## Rhodotorula toruloides Monoglyceride lipase, YJU3-like protein (RHTO_03913) [M7WPT1]

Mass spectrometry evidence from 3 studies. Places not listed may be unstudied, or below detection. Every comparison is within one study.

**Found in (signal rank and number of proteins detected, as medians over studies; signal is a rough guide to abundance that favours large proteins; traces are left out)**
- cultured cells | rank 1300 of 2800 (3 studies, 1100 to 1800)

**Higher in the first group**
- Rhodotorula toruloides cells grown on xylose in batch bioreactors; 120 h stationary phase vs 48 h exponential phase: 2.4-fold (n=3)
- Rhodotorula toruloides cells grown on xylose in batch bioreactors; 168 h late stationary phase vs 48 h exponential phase: 1.9-fold (n=3)